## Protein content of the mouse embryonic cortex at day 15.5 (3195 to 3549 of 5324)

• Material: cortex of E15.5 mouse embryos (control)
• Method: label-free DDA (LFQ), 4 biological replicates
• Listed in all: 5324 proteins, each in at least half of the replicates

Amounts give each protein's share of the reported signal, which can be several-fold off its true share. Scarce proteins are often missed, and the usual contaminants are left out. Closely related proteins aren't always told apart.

| gene | name | share (ppm) | seen in |
| --- | --- | --- | --- |
| Top3b | DNA topoisomerase 3-beta-1 | 29 | 4/4 |
| Cog8 | Conserved oligomeric Golgi complex subunit 8 | 29 | 4/4 |
| Ckmt1 | Creatine kinase U-type, mitochondrial | 29 | 4/4 |
| Ints14 | Integrator complex subunit 14 | 29 | 4/4 |
| Setd7 | Histone-lysine N-methyltransferase SETD7 | 29 | 4/4 |
| Med6 | Mediator of RNA polymerase II transcription subunit 6 | 29 | 4/4 |
| Znf629 | Zinc finger protein 629 | 29 | 4/4 |
| Cul4b | Cullin-4B | 29 | 4/4 |
| Mak16 | Protein MAK16 homolog | 29 | 4/4 |
| Dst | Dystonin | 29 | 4/4 |
| Fam171a2 | Protein FAM171A2 | 29 | 4/4 |
| Khdrbs3 | KH domain-containing, RNA-binding, signal transduction-associated protein 3 | 29 | 4/4 |
| Ciao1 | Probable cytosolic iron-sulfur protein assembly protein CIAO1 | 29 | 4/4 |
| Arhgef12 | Rho guanine nucleotide exchange factor 12 | 29 | 4/4 |
| Dnajc19 | Mitochondrial import inner membrane translocase subunit TIM14 | 29 | 4/4 |
| Swap70 | Switch-associated protein 70 | 29 | 4/4 |
| Med17 | Mediator of RNA polymerase II transcription subunit 17 | 29 | 4/4 |
| Pacsin1 | Protein kinase C and casein kinase substrate in neurons protein 1 | 29 | 3/4 |
| Tbl1x | F-box-like/WD repeat-containing protein TBL1X | 29 | 4/4 |
| Plcl1 | Inactive phospholipase C-like protein 1 | 29 | 4/4 |
| Clcc1 | Chloride channel CLIC-like protein 1 | 29 | 4/4 |
| Q8C3W1 | Uncharacterized protein C1orf198 homolog | 28 | 4/4 |
| Pam16 | Mitochondrial import inner membrane translocase subunit TIM16 | 28 | 4/4 |
| Sars2 | Serine--tRNA ligase, mitochondrial | 28 | 4/4 |
| Washc2 | WASH complex subunit 2 | 28 | 4/4 |
| Ecsit | Evolutionarily conserved signaling intermediate in Toll pathway, mitochondrial | 28 | 4/4 |
| Epn1 | Epsin-1 | 28 | 4/4 |
| Bnip1 | Vesicle transport protein SEC20 | 28 | 4/4 |
| Chd7/Chd9 | Chromodomain-helicase-DNA-binding protein 7 | 28 | 4/4 |
| Jmy | Junction-mediating and -regulatory protein | 28 | 4/4 |
| Dda1 | DET1- and DDB1-associated protein 1 | 28 | 4/4 |
| Cpt2 | Carnitine O-palmitoyltransferase 2, mitochondrial | 28 | 4/4 |
| Ttyh3 | Protein tweety homolog 3 | 28 | 4/4 |
| Yrdc | Threonylcarbamoyl-AMP synthase | 28 | 4/4 |
| Smn1 | Survival motor neuron protein | 28 | 3/4 |
| Plscr3 | Phospholipid scramblase 3 | 28 | 4/4 |
| Ppp4r1 | Serine/threonine-protein phosphatase 4 regulatory subunit 1 | 28 | 4/4 |
| Sdcbp | Syntenin-1 | 28 | 4/4 |
| Srgap1 | SLIT-ROBO Rho GTPase-activating protein 1 | 28 | 4/4 |
| Atl3 | Atlastin-3 | 28 | 4/4 |
| Frg1 | Protein FRG1 | 28 | 4/4 |
| Mecp2 | Methyl-CpG-binding protein 2 | 28 | 4/4 |
| Crnkl1 | Crooked neck-like protein 1 | 28 | 4/4 |
| Patl1 | Protein PAT1 homolog 1 | 28 | 4/4 |
| Mrps23 | Small ribosomal subunit protein mS23 | 28 | 4/4 |
| Med11 | Mediator of RNA polymerase II transcription subunit 11 | 28 | 4/4 |
| Mtss1 | Protein MTSS 1 | 28 | 4/4 |
| Mex3b | RNA-binding protein MEX3B | 28 | 4/4 |
| Eif4enif1 | Eukaryotic translation initiation factor 4E transporter | 28 | 4/4 |
| Pelo | Protein pelota homolog | 28 | 4/4 |
| Fahd1 | Oxaloacetate tautomerase FAHD1, mitochondrial | 28 | 4/4 |
| Rnf220 | E3 ubiquitin-protein ligase Rnf220 | 28 | 4/4 |
| Mrps9 | Small ribosomal subunit protein uS9m | 28 | 4/4 |
| Golga3 | Golgin subfamily A member 3 | 28 | 4/4 |
| Poglut1 | Protein O-glucosyltransferase 1 | 28 | 4/4 |
| Fam8a1 | Family with sequence similarity 8, member A1 | 28 | 4/4 |
| Dmap1 | DNA methyltransferase 1-associated protein 1 | 28 | 4/4 |
| Mark3 | MAP/microtubule affinity-regulating kinase 3 | 28 | 4/4 |
| Nemf | Ribosome quality control complex subunit NEMF | 28 | 4/4 |
| Synj2bp | Synaptojanin-2-binding protein | 28 | 4/4 |
| Lsamp | Limbic system-associated membrane protein | 28 | 4/4 |
| Ranbp10 | Ran-binding protein 10 | 28 | 4/4 |
| Mrpl51 | Large ribosomal subunit protein mL51 | 28 | 4/4 |
| Akap1 | A-kinase anchor protein 1, mitochondrial | 28 | 4/4 |
| Cdkn1c | Cyclin-dependent kinase inhibitor 1C | 28 | 3/4 |
| Slc27a4 | Long-chain fatty acid transport protein 4 | 28 | 4/4 |
| Yme1l1 | ATP-dependent zinc metalloprotease YME1L1 | 28 | 4/4 |
| Fry | Protein furry homolog | 28 | 4/4 |
| Chmp3 | Charged multivesicular body protein 3 | 28 | 4/4 |
| Zmym4 | Zinc finger MYM-type protein 4 | 28 | 4/4 |
| Tnrc6c | Trinucleotide repeat-containing gene 6C protein | 28 | 4/4 |
| Nolc1 | Nucleolar and coiled-body phosphoprotein 1 | 28 | 4/4 |
| Arhgap17 | Rho GTPase-activating protein 17 | 28 | 4/4 |
| Celf3/Celf6 | CUGBP Elav-like family member 3 | 28 | 4/4 |
| Tcaf1 | TRPM8 channel-associated factor 1 | 28 | 4/4 |
| Ppfia2 | Liprin-alpha-2 | 28 | 4/4 |
| Rbm22 | Pre-mRNA-splicing factor RBM22 | 28 | 4/4 |
| Mrpl9 | Large ribosomal subunit protein bL9m | 28 | 4/4 |
| Prim2 | DNA primase large subunit | 28 | 4/4 |
| Tnks1bp1 | 182 kDa tankyrase-1-binding protein | 28 | 4/4 |
| Fhip2a | FHF complex subunit HOOK interacting protein 2A | 28 | 4/4 |
| Pacs2 | Phosphofurin acidic cluster sorting protein 2 | 28 | 4/4 |
| Sh3kbp1 | SH3 domain-containing kinase-binding protein 1 | 28 | 4/4 |
| Sirt5 | NAD-dependent protein deacylase sirtuin-5, mitochondrial | 28 | 4/4 |
| Atg4b | Cysteine protease ATG4B | 28 | 4/4 |
| Sorl1 | Sortilin-related receptor | 28 | 4/4 |
| Znf143 | Zinc finger protein 143 | 28 | 4/4 |
| Golim4 | Golgi integral membrane protein 4 | 28 | 4/4 |
| Fndc3a | Fibronectin type-III domain-containing protein 3A | 28 | 4/4 |
| Sec61a2 | Protein transport protein Sec61 subunit alpha isoform 2 | 28 | 4/4 |
| Trim67 | Tripartite motif-containing protein 67 | 28 | 4/4 |
| Commd3 | COMM domain-containing protein 3 | 28 | 4/4 |
| Ppig | Peptidyl-prolyl cis-trans isomerase G | 28 | 4/4 |
| Mrpl46 | Large ribosomal subunit protein mL46 | 28 | 4/4 |
| Terf2ip | Telomeric repeat-binding factor 2-interacting protein 1 | 28 | 4/4 |
| Tjp2 | Tight junction protein 2 | 28 | 4/4 |
| Stt3a | Dolichyl-diphosphooligosaccharide--protein glycosyltransferase subunit STT3A | 27 | 4/4 |
| Ccdc51 | Mitochondrial potassium channel | 27 | 4/4 |
| Arrb1 | Beta-arrestin-1 | 27 | 4/4 |
| Ndufb11 | NADH dehydrogenase [ubiquinone] 1 beta subcomplex subunit 11, mitochondrial | 27 | 3/4 |
| Arpin | Arpin | 27 | 4/4 |
| Wdr73 | Integrator complex assembly factor WDR73 | 27 | 4/4 |
| Dip2b | Disco-interacting protein 2 homolog B | 27 | 4/4 |
| Znf536 | Zinc finger protein 536 | 27 | 3/4 |
| Zcchc3 | Zinc finger CCHC domain-containing protein 3 | 27 | 4/4 |
| Ahdc1 | Transcription factor Gibbin | 27 | 4/4 |
| Exosc1 | Exosome complex component CSL4 | 27 | 4/4 |
| Iqgap2 | Ras GTPase-activating-like protein IQGAP2 | 27 | 4/4 |
| Mid1ip1 | Mid1-interacting protein 1 | 27 | 4/4 |
| Bud23 | 18S rRNA (guanine-N(7))-methyltransferase | 27 | 4/4 |
| Acsf3 | Malonate--CoA ligase ACSF3, mitochondrial | 27 | 4/4 |
| Mrpl4 | Large ribosomal subunit protein uL4m | 27 | 4/4 |
| Ccdc93 | Coiled-coil domain-containing protein 93 | 27 | 4/4 |
| Sco1 | Protein SCO1 homolog, mitochondrial | 27 | 4/4 |
| Tamm41 | Phosphatidate cytidylyltransferase, mitochondrial | 27 | 4/4 |
| Dsp | Desmoplakin | 27 | 4/4 |
| Vti1b | Vesicle transport through interaction with t-SNAREs homolog 1B | 27 | 4/4 |
| Ntan1 | Protein N-terminal asparagine amidohydrolase | 27 | 4/4 |
| Slc4a1 | Band 3 anion transport protein | 27 | 4/4 |
| Vps16 | Vacuolar protein sorting-associated protein 16 homolog | 27 | 4/4 |
| Kdm4a | Lysine-specific demethylase 4A | 27 | 4/4 |
| Ssrp1 | FACT complex subunit SSRP1 | 27 | 4/4 |
| Sec24a | Protein transport protein Sec24A | 27 | 4/4 |
| Uqcc2 | Ubiquinol-cytochrome c reductase complex assembly factor 2 | 27 | 4/4 |
| Ikbkb | Inhibitor of nuclear factor kappa-B kinase subunit beta | 27 | 4/4 |
| Exosc8 | Exosome complex component RRP43 | 27 | 4/4 |
| Cux1 | Homeobox protein cut-like 1 | 27 | 4/4 |
| Hopx | Homeodomain-only protein | 27 | 4/4 |
| Pdk3 | [Pyruvate dehydrogenase (acetyl-transferring)] kinase isozyme 3, mitochondrial | 27 | 4/4 |
| Mthfd1l | Monofunctional C1-tetrahydrofolate synthase, mitochondrial | 27 | 4/4 |
| Plpp3 | Phospholipid phosphatase 3 | 27 | 4/4 |
| Tut1 | Speckle targeted PIP5K1A-regulated poly(A) polymerase | 27 | 4/4 |
| Cfap20 | Cilia- and flagella-associated protein 20 | 27 | 4/4 |
| Raly | RNA-binding protein Raly | 27 | 4/4 |
| Arfgap3 | ADP-ribosylation factor GTPase-activating protein 3 | 27 | 4/4 |
| Med8 | Mediator of RNA polymerase II transcription subunit 8 | 27 | 4/4 |
| Trmt1l | tRNA (guanine(27)-N(2))-dimethyltransferase | 27 | 4/4 |
| Bcl9 | B-cell CLL/lymphoma 9 protein | 27 | 4/4 |
| Ube4a | Ubiquitin conjugation factor E4 A | 27 | 4/4 |
| Csnk1a1 | Casein kinase I isoform alpha | 27 | 4/4 |
| Ada | Adenosine deaminase | 27 | 4/4 |
| Podxl | Podocalyxin | 27 | 4/4 |
| Zmiz2 | Zinc finger MIZ domain-containing protein 2 | 27 | 4/4 |
| Slu7 | Pre-mRNA-splicing factor SLU7 | 27 | 4/4 |
| Ptpn2 | Tyrosine-protein phosphatase non-receptor type 2 | 27 | 4/4 |
| Nudt9 | ADP-ribose pyrophosphatase, mitochondrial | 27 | 4/4 |
| Phf2 | Lysine-specific demethylase PHF2 | 27 | 3/4 |
| Syap1 | Synapse-associated protein 1 | 27 | 4/4 |
| Ncor2 | Nuclear receptor corepressor 2 | 27 | 4/4 |
| Ccny | Cyclin-Y | 27 | 4/4 |
| Cdc123 | Translation initiation factor eIF2 assembly protein | 27 | 4/4 |
| P4ha1 | Prolyl 4-hydroxylase subunit alpha-1 | 27 | 4/4 |
| Ints12 | Integrator complex subunit 12 | 27 | 4/4 |
| Impdh1 | Inosine-5'-monophosphate dehydrogenase 1 | 27 | 4/4 |
| Cwc27 | Spliceosome-associated protein CWC27 homolog | 27 | 4/4 |
| Kctd5 | BTB/POZ domain-containing protein KCTD5 | 27 | 4/4 |
| Hid1 | Protein HID1 | 27 | 4/4 |
| Tut4 | Terminal uridylyltransferase 4 | 27 | 4/4 |
| Slc25a20 | Mitochondrial carnitine/acylcarnitine carrier protein | 27 | 4/4 |
| Elmo2 | Engulfment and cell motility protein 2 | 27 | 4/4 |
| Rabgap1l | Rab GTPase-activating protein 1-like | 27 | 4/4 |
| Fkbp15 | FK506-binding protein 15 | 27 | 4/4 |
| Mettl1 | tRNA (guanine-N(7)-)-methyltransferase | 27 | 4/4 |
| Ankrd10 | Ankyrin repeat domain-containing protein 10 | 27 | 4/4 |
| Ube2j1 | Ubiquitin-conjugating enzyme E2 J1 | 27 | 4/4 |
| Lcp1 | Plastin-2 | 27 | 4/4 |
| Ppwd1 | Peptidylprolyl isomerase domain and WD repeat-containing protein 1 | 27 | 4/4 |
| Kif15 | Kinesin-like protein KIF15 | 27 | 4/4 |
| Ltn1 | E3 ubiquitin-protein ligase listerin | 27 | 4/4 |
| Polr1d | DNA-directed RNA polymerases I and III subunit RPAC2 | 27 | 4/4 |
| Aqr | RNA helicase aquarius | 27 | 4/4 |
| Cdk9 | Cyclin-dependent kinase 9 | 27 | 4/4 |
| Tex10 | Testis-expressed protein 10 | 27 | 4/4 |
| Rras2 | Ras-related protein R-Ras2 | 27 | 4/4 |
| Acot9/Acot10 | Acyl-coenzyme A thioesterase 9, mitochondrial | 26 | 4/4 |
| Setd3 | Actin-histidine N-methyltransferase | 26 | 4/4 |
| Nfya | Nuclear transcription factor Y subunit alpha | 26 | 3/4 |
| Exoc7 | Exocyst complex component 7 | 26 | 4/4 |
| Ncln | BOS complex subunit NCLN | 26 | 4/4 |
| Mad2l1 | Mitotic spindle assembly checkpoint protein MAD2A | 26 | 4/4 |
| Gnpda2 | Glucosamine-6-phosphate deaminase 2 | 26 | 4/4 |
| Srcin1 | SRC kinase signaling inhibitor 1 | 26 | 4/4 |
| Mlh1 | DNA mismatch repair protein Mlh1 | 26 | 3/4 |
| Nectin2 | Nectin-2 | 26 | 4/4 |
| Tmem33 | Transmembrane protein 33 | 26 | 4/4 |
| Smarcd1 | SWI/SNF-related matrix-associated actin-dependent regulator of chromatin subfamily D member 1 | 26 | 4/4 |
| Zkscan1 | Zinc finger protein with KRAB and SCAN domains 1 | 26 | 4/4 |
| Mocs2 | Molybdopterin synthase sulfur carrier subunit | 26 | 4/4 |
| Vps37c | Vacuolar protein sorting-associated protein 37C | 26 | 4/4 |
| Esyt1 | Extended synaptotagmin-1 | 26 | 2/4 |
| Csdc2 | Cold shock domain-containing protein C2 | 26 | 4/4 |
| Exosc9 | Exosome complex component RRP45 | 26 | 4/4 |
| Cbl | E3 ubiquitin-protein ligase CBL | 26 | 4/4 |
| Bcl7a/Bcl7b | B-cell CLL/lymphoma 7 protein family member A | 26 | 4/4 |
| Ctif | CBP80/20-dependent translation initiation factor | 26 | 4/4 |
| Ube2q1 | Ubiquitin-conjugating enzyme E2 Q1 | 26 | 4/4 |
| Prpf40b | Pre-mRNA-processing factor 40 homolog B | 26 | 4/4 |
| Fth1 | Ferritin heavy chain | 26 | 4/4 |
| Eomes | Eomesodermin homolog | 26 | 4/4 |
| Anapc4 | Anaphase-promoting complex subunit 4 | 26 | 4/4 |
| Cep131 | Centrosomal protein of 131 kDa | 26 | 4/4 |
| Fchsd2 | F-BAR and double SH3 domains protein 2 | 26 | 4/4 |
| Mrpl57 | Large ribosomal subunit protein mL63 | 26 | 4/4 |
| Dnm3 | Dynamin-3 | 26 | 4/4 |
| Mepce | 7SK snRNA methylphosphate capping enzyme | 26 | 4/4 |
| Ints9 | Integrator complex subunit 9 | 26 | 4/4 |
| Dctd | Deoxycytidylate deaminase | 26 | 4/4 |
| Lrrc20 | Leucine-rich repeat-containing protein 20 | 26 | 4/4 |
| Kif13b | Kinesin-like protein | 26 | 4/4 |
| Zkscan3 | Zinc finger protein with KRAB and SCAN domains 3 | 26 | 4/4 |
| Fam118b | Protein FAM118B | 26 | 4/4 |
| Nucb2 | Nucleobindin-2 | 26 | 4/4 |
| Pi4k2a | Phosphatidylinositol 4-kinase type 2-alpha | 26 | 4/4 |
| Rela | Transcription factor p65 | 26 | 4/4 |
| Aldh1b1 | Aldehyde dehydrogenase X, mitochondrial | 26 | 4/4 |
| Cnot3 | CCR4-NOT transcription complex subunit 3 | 26 | 4/4 |
| Acbd6 | Acyl-CoA-binding domain-containing protein 6 | 26 | 4/4 |
| Tes | Testin | 26 | 4/4 |
| Rragc | Ras-related GTP-binding protein C | 26 | 4/4 |
| Asns | Asparagine synthetase [glutamine-hydrolyzing] | 26 | 4/4 |
| Arnt2 | Aryl hydrocarbon receptor nuclear translocator 2 | 26 | 4/4 |
| Iap | IgE-binding protein | 26 | 4/4 |
| Stx5 | Syntaxin-5 | 26 | 4/4 |
| Ddr1 | Epithelial discoidin domain-containing receptor 1 | 26 | 4/4 |
| Thtpa | Thiamine-triphosphatase | 26 | 4/4 |
| Mtmr3 | Phosphatidylinositol-3,5-bisphosphate 3-phosphatase MTMR3 | 26 | 4/4 |
| Sp1 | Transcription factor Sp1 | 26 | 4/4 |
| Flot1 | Flotillin-1 | 26 | 4/4 |
| Nfs1 | Cysteine desulfurase | 26 | 4/4 |
| Gps2 | G protein pathway suppressor 2 | 26 | 4/4 |
| Rprd2 | Regulation of nuclear pre-mRNA domain-containing protein 2 | 26 | 4/4 |
| Naa35 | N-alpha-acetyltransferase 35, NatC auxiliary subunit | 26 | 4/4 |
| Rmdn3 | Regulator of microtubule dynamics protein 3 | 26 | 4/4 |
| Trip12 | E3 ubiquitin-protein ligase TRIP12 | 26 | 4/4 |
| Pcbp3 | Poly(rC)-binding protein 3 | 26 | 4/4 |
| Cog7 | Conserved oligomeric Golgi complex subunit 7 | 26 | 4/4 |
| Arhgef11 | Rho guanine nucleotide exchange factor 11 | 26 | 4/4 |
| Arhgap12 | Rho GTPase-activating protein 12 | 26 | 4/4 |
| Cst3 | Cystatin-C | 26 | 4/4 |
| Smpd4 | Sphingomyelin phosphodiesterase 4 | 26 | 4/4 |
| Nol4l | Nucleolar protein 4-like | 26 | 4/4 |
| Thoc1 | THO complex subunit 1 | 26 | 4/4 |
| Pus7 | Pseudouridylate synthase 7 homolog | 26 | 4/4 |
| Wdr7 | WD repeat-containing protein 7 | 26 | 4/4 |
| Dctn5 | Dynactin subunit 5 | 26 | 4/4 |
| Insr | Insulin receptor | 26 | 4/4 |
| Pja1 | E3 ubiquitin-protein ligase Praja-1 | 26 | 4/4 |
| Nadk2 | NAD kinase 2, mitochondrial | 26 | 4/4 |
| Ankrd50 | Ankyrin repeat domain 50 | 25 | 4/4 |
| Cdc34 | Ubiquitin-conjugating enzyme E2 R1 | 25 | 4/4 |
| Timm17b | Mitochondrial import inner membrane translocase subunit Tim17-B | 25 | 4/4 |
| Sh2b1 | SH2B adapter protein 1 | 25 | 4/4 |
| Exph5 | Exophilin-5 | 25 | 4/4 |
| Zfpl1 | Zinc finger protein-like 1 | 25 | 4/4 |
| Auh | Methylglutaconyl-CoA hydratase, mitochondrial | 25 | 4/4 |
| Emc6 | ER membrane protein complex subunit 6 | 25 | 4/4 |
| Thoc6 | THO complex subunit 6 homolog | 25 | 4/4 |
| Pola2 | DNA polymerase alpha subunit B | 25 | 4/4 |
| Atp1a2 | Sodium/potassium-transporting ATPase subunit alpha-2 | 25 | 4/4 |
| Cdc73 | Parafibromin | 25 | 4/4 |
| Osbpl2 | Oxysterol-binding protein-related protein 2 | 25 | 4/4 |
| Plekhf2 | Pleckstrin homology domain-containing family F member 2 | 25 | 4/4 |
| Hm13 | Signal peptide peptidase | 25 | 4/4 |
| Pop1 | Processing of precursor 1, ribonuclease P/MRP family, (S. cerevisiae) | 25 | 4/4 |
| Atp6v0a1 | V-type proton ATPase 116 kDa subunit a 1 | 25 | 4/4 |
| Taf9 | Transcription initiation factor TFIID subunit 9 | 25 | 4/4 |
| Dhps | Deoxyhypusine synthase | 25 | 3/4 |
| Drap1 | Dr1-associated corepressor | 25 | 4/4 |
| Fnta | Protein farnesyltransferase/geranylgeranyltransferase type-1 subunit alpha | 25 | 4/4 |
| Custos | Protein CUSTOS | 25 | 4/4 |
| Dph2 | 2-(3-amino-3-carboxypropyl)histidine synthase subunit 2 | 25 | 4/4 |
| Gigyf2 | GRB10-interacting GYF protein 2 | 25 | 4/4 |
| Lmo3 | LIM domain only protein 3 | 25 | 4/4 |
| Polr3a | DNA-directed RNA polymerase | 25 | 4/4 |
| Flrt3 | Leucine-rich repeat transmembrane protein FLRT3 | 25 | 4/4 |
| Spc24 | Kinetochore protein Spc24 | 25 | 4/4 |
| Clic6 | Chloride intracellular channel protein 6 | 25 | 3/4 |
| Stx6 | Syntaxin-6 | 25 | 4/4 |
| Znf830 | Zinc finger protein 830 | 25 | 4/4 |
| Wdr4 | tRNA (guanine-N(7)-)-methyltransferase non-catalytic subunit WDR4 | 25 | 4/4 |
| Mrps18b | Small ribosomal subunit protein mS40 | 25 | 4/4 |
| Selenoo | Protein adenylyltransferase SelO, mitochondrial | 25 | 4/4 |
| Ube2z | Ubiquitin-conjugating enzyme E2 Z | 25 | 4/4 |
| Pias1 | E3 SUMO-protein ligase PIAS1 | 25 | 4/4 |
| Zfp729a | Zinc finger protein 729a | 25 | 4/4 |
| Ndufa11 | NADH dehydrogenase [ubiquinone] 1 alpha subcomplex subunit 11 | 25 | 4/4 |
| Mrps2 | Small ribosomal subunit protein uS2m | 25 | 4/4 |
| Napb | Beta-soluble NSF attachment protein | 25 | 4/4 |
| Vps53 | Vacuolar protein sorting-associated protein 53 homolog | 25 | 4/4 |
| Bet1 | BET1 homolog | 25 | 4/4 |
| Smyd3 | Histone-lysine N-methyltransferase SMYD3 | 25 | 4/4 |
| Klhdc4 | Kelch domain-containing protein 4 | 25 | 4/4 |
| Med14 | Mediator of RNA polymerase II transcription subunit 14 | 25 | 4/4 |
| Mrpl48 | Large ribosomal subunit protein mL48 | 25 | 4/4 |
| Commd8 | COMM domain-containing protein 8 | 25 | 4/4 |
| Tbck | TBC domain-containing protein kinase-like protein | 25 | 4/4 |
| Lss | Lanosterol synthase | 25 | 4/4 |
| Gyg1 | Glycogenin-1 | 25 | 4/4 |
| Nav3 | Neuron navigator 3 | 25 | 4/4 |
| Rngtt | mRNA-capping enzyme | 25 | 4/4 |
| Chp1 | Calcineurin B homologous protein 1 | 25 | 4/4 |
| Efl1 | Elongation factor-like GTPase 1 | 25 | 4/4 |
| IntS13 | Integrator complex subunit 13 | 25 | 4/4 |
| Kalrn | Kalirin | 25 | 4/4 |
| Trim9 | E3 ubiquitin-protein ligase TRIM9 | 25 | 3/4 |
| Hikeshi | Protein Hikeshi | 25 | 4/4 |
| Atp6v1g2 | V-type proton ATPase subunit G 2 | 25 | 3/4 |
| Crabp1 | Cellular retinoic acid-binding protein 1 | 25 | 4/4 |
| Ctu1 | Cytoplasmic tRNA 2-thiolation protein 1 | 25 | 4/4 |
| Ppp1r9a | Protein phosphatase 1, regulatory subunit 9A | 25 | 4/4 |
| Mtmr1 | Phosphatidylinositol-3-phosphate phosphatase MTMR1 | 25 | 4/4 |
| Ndufaf4 | NADH dehydrogenase [ubiquinone] 1 alpha subcomplex assembly factor 4 | 25 | 4/4 |
| Micos10 | MICOS complex subunit Mic10 | 25 | 4/4 |
| Trp53rka | non-specific serine/threonine protein kinase | 25 | 4/4 |
| Rexo2 | Oligoribonuclease, mitochondrial | 25 | 4/4 |
| Gosr2 | Golgi SNAP receptor complex member 2 | 25 | 4/4 |
| Grip1 | Glutamate receptor-interacting protein 1 | 25 | 4/4 |
| Dimt1 | Dimethyladenosine transferase | 25 | 4/4 |
| Ccdc25 | Coiled-coil domain-containing protein 25 | 25 | 4/4 |
| Camk2d | Calcium/calmodulin-dependent protein kinase type II subunit delta | 25 | 4/4 |
| Arl8b | ADP-ribosylation factor-like protein 8B | 25 | 3/4 |
| Sptlc1 | Serine palmitoyltransferase 1 | 25 | 4/4 |
| Pias2 | E3 SUMO-protein ligase PIAS2 | 24 | 4/4 |
| Sphk2 | Sphingosine kinase 2 | 24 | 4/4 |
| Ints1 | Integrator complex subunit 1 | 24 | 4/4 |
| Trappc1 | Trafficking protein particle complex subunit 1 | 24 | 4/4 |
| Haus5 | HAUS augmin-like complex subunit 5 | 24 | 4/4 |
| Stk11 | Serine/threonine-protein kinase STK11 | 24 | 4/4 |
| Vps11 | Vacuolar protein sorting-associated protein 11 homolog | 24 | 4/4 |
| Ppp1r14c | Protein phosphatase 1 regulatory subunit 14C | 24 | 4/4 |
| Nol9 | Polynucleotide 5'-hydroxyl-kinase NOL9 | 24 | 4/4 |
| Sox1 | Transcription factor SOX-1 | 24 | 4/4 |
| Sbk1 | Serine/threonine-protein kinase SBK1 | 24 | 4/4 |
| Gosr1 | Golgi SNAP receptor complex member 1 | 24 | 4/4 |
| Ppp1r1b | Protein phosphatase 1 regulatory subunit 1B | 24 | 3/4 |
| Cfap44 | Cilia- and flagella-associated protein 44 | 24 | 3/4 |
| Cog5 | Conserved oligomeric Golgi complex subunit 5 | 24 | 4/4 |
| Mrpl11 | Large ribosomal subunit protein uL11m | 24 | 4/4 |
| Arfip1 | Arfaptin-1 | 24 | 4/4 |
| Pld3 | 5'-3' exonuclease PLD3 | 24 | 4/4 |
| Grk6 | G protein-coupled receptor kinase 6 | 24 | 4/4 |
| Fam110a | Protein FAM110A | 24 | 4/4 |
| Hacd2 | Very-long-chain (3R)-3-hydroxyacyl-CoA dehydratase 2 | 24 | 3/4 |
| Lemd2 | LEM domain-containing protein 2 | 24 | 4/4 |
| Mrps30 | Large ribosomal subunit protein mL65 | 24 | 4/4 |
| Mrpl41 | Large ribosomal subunit protein mL41 | 24 | 4/4 |
| Cd276 | CD276 antigen | 24 | 4/4 |
| Crtc1 | CREB-regulated transcription coactivator 1 | 24 | 4/4 |
| Mrpl49 | Large ribosomal subunit protein mL49 | 24 | 4/4 |
| Aars2 | Alanine--tRNA ligase, mitochondrial | 24 | 4/4 |
| Smarca5 | SWI/SNF-related matrix-associated actin-dependent regulator of chromatin subfamily A member 5 | 24 | 4/4 |
| Mre11 | Double-strand break repair protein MRE11 | 24 | 4/4 |
| Ccz1 | Vacuolar fusion protein CCZ1 homolog | 24 | 4/4 |
| Pnkp | Bifunctional polynucleotide phosphatase/kinase | 24 | 4/4 |
| Rcbtb1 | RCC1 and BTB domain-containing protein 1 | 24 | 4/4 |